**CUP9 (Homeobox protein CUP9) in Saccharomyces cerevisiae**

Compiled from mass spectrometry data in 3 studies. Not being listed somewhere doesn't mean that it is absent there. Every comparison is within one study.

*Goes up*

* nocodazole mitotic arrest (90 min) vs early S-phase (30 min) after release from G1 — W303 Saccharomyces cerevisiae cells synchronized in G1 with alpha factor and released — 1.5× (n=3)

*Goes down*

* Zeocin vs untreated, in wild-type cells — chromatin fraction of alpha-factor G1-arrested Saccharomyces cerevisiae cells — 2.7× (n=3)
* oleate vs glucose as carbon source — whole cells of Saccharomyces cerevisiae strain BY4741 — quantified only in glucose (n=4)